## glk Glucokinase in Escherichia coli

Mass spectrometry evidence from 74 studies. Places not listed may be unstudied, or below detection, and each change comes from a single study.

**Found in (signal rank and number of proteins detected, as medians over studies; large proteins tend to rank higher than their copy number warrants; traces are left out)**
cultured cells (Escherichia coli with Escherichia phage hildybeyeler)	rank 560 of 2400 (1 study)
cultured cells (Escherichia coli with Piromyces finnis)	rank 470 of 1600 (1 study)
cultured cells (Escherichia coli with Eggerthella lenta)	rank 450 of 1300 (1 study)
cultured cells	rank 550 of 1700 (64 studies, middle half 400 to 720)
adhered cells	rank 470 of 1000 (1 study)
biofilm	rank 710 of 2100 (2 studies, 650 to 770)
cultured cells (Escherichia coli with Escherichia virus T7)	rank 900 of 2700 (1 study)

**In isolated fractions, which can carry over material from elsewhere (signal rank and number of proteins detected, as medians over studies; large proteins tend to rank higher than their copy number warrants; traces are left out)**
cultured cells, insoluble fraction	rank 250 of 1100 (1 study)
cultured cells, soluble fraction	rank 520 of 2100 (1 study)

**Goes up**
human SNU-C5 colorectal cancer cells; EPEC-1 infection (2 h) vs uninfected: 23-fold (n=2)
human SNU-C5 colorectal cancer cells; EPEC-2 infection (2 h) vs uninfected: 21-fold (n=2)
human SNU-C5 colorectal cancer cells; EPEC-1 TirAA infection (2 h) vs uninfected: 31-fold (n=2)

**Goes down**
uropathogenic Escherichia coli CFT073 cells grown in MOPS glucose minimal medium; aerobic vs anaerobic growth, wild type: 2.6-fold (n=3)
Escherichia coli K-12 MG1655 cells grown in MOPS glucose minimal medium; aerobic vs anaerobic growth, wild type: 2.2-fold (n=3)
Escherichia coli K-12 cells growing in LB; 90 min outgrowth vs stationary phase (0 min): 3.1-fold (n=2)
Escherichia coli ATCC 25922 grown to early stationary phase in Mueller-Hinton broth; nitroxoline-resistant mutant M10 vs wild type: 2.1-fold (n=4)
Escherichia coli K-12 MG1655 cultures; lon E240K suppressor vs rnpA49 parent, both at 40 C: 1.3-fold (n=2)
Escherichia coli K-12 MG1655 cultures; 5x rnpA49 amplification vs rnpA49 parent, both at 40 C: 1.3-fold (n=2)
Escherichia coli BW25113 cells grown in M9 minimal medium; glucose plus casamino acids vs glucose only, wild type: 1.6-fold (n=3)
Escherichia coli BW25113 cells grown in M9 minimal medium; glucose plus casamino acids vs glucose only, argR deletion: 1.8-fold (n=3)
Escherichia coli cells grown in M9 minimal medium; glucose plus casamino acids vs glucose only, strain LY177: 1.5-fold (n=3)

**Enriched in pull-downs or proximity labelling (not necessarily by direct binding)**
photoaffinity probe streptavidin pull-downs from Escherichia coli K-12 lysate; phosphohistidine analog probe pull-down vs methyl control probe pull-down: 2.3-fold (n=3)

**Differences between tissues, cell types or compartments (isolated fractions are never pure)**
Escherichia coli K-12 MG1655 cells grown in LB to early stationary phase; Tris/Triton X-100-soluble fraction vs Tris-soluble fraction: quantified only in Tris-soluble (n=3)